A0A3Q7HGJ9 – Phosphoglycerate kinase, Solanum lycopersicum

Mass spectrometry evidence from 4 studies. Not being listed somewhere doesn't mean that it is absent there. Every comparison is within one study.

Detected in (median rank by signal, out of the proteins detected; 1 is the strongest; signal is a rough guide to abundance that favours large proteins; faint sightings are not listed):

  stamen; no. 6 of 2100 (1 study)
  leaf; no. 20 of 2100 (1 study)

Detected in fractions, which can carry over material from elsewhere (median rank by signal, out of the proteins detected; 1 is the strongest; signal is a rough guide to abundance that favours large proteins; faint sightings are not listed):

  phloem exudate; no. 7 of 1900 (1 study)
  leaf, apoplast; no. 140 of 520 (1 study)